## MRAS (Muscle RAS onco homolog) in Gallus gallus

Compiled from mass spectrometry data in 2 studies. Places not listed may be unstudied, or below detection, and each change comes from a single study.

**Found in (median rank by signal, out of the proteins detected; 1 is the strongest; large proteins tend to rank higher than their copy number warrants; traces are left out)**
• brain  #4000 of 6300 (1 study)

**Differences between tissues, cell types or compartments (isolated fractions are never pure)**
• migrasomes (collagen) vs cell body — Gallus gallus embryo cells — 1.8× higher (n=3)
• migrasomes (trypsin) vs cell body — Gallus gallus embryo cells — 1.7× higher (n=2)